# PP_2364 (Peptidase M14 domain-containing protein), Pseudomonas putida

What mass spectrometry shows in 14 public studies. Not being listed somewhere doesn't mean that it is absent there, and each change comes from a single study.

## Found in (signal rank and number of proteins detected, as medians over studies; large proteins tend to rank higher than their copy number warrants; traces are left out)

• cultured cells: no. 660 of 2000 (14 studies, middle half 520 to 760)

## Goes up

• engineered Pseudomonas putida KT2440 strain 2162 cells; gacA deletion vs parent strain: 1.7-fold (n=4)
• Pseudomonas putida KT2440 strain HGL0640 cultured in M9 glucose medium; isoprenol vs no isoprenol: 1.6-fold (n=3)

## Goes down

• Pseudomonas putida KT2440 CRISPRi strains engineered for isoprenol production; CRISPRi PP_0368+PP_0528+PP_0812 vs control strain: 1.9-fold (n=3)
• Pseudomonas putida KT2440 CRISPRi strains engineered for isoprenol production; CRISPRi PP_0751+PP_4191 vs control strain: 2.2-fold (n=3)
• Pseudomonas putida KT2440 CRISPRi strains engineered for isoprenol production; CRISPRi PP_0812+PP_0813+PP_4189 vs control strain: 1.7-fold (n=3)
• Pseudomonas putida KT2440 CRISPRi strains engineered for isoprenol production; CRISPRi PP_0812+PP_0813 vs control strain: 1.8-fold (n=3)